Mus musculus E2f2 (Transcription factor E2F2)

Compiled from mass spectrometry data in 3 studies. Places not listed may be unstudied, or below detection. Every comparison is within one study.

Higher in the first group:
* anti-IgM + anti-CD40 + IL-4 (40 h) vs naive, in B cells purified from lymph nodes of adult C57BL/6 mice: quantified only in IgM + CD40 + IL-4 (n=3)
* anti-IgM + IL-4 (40 h) vs naive, in B cells purified from lymph nodes of adult C57BL/6 mice: quantified only in IgM + IL-4 (n=3)
* late G1 (high phospho-Rb) vs G0/early G1 (low phospho-Rb), in activated OT-1 CD8 T cells expanded in culture from mouse lymph nodes, fixed and sorted by cell cycle phase: 2.5x (n=3)

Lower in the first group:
* 4 weeks vs 1 week of age, in spleen of C57BL/6J mice: 2.8x (n=10)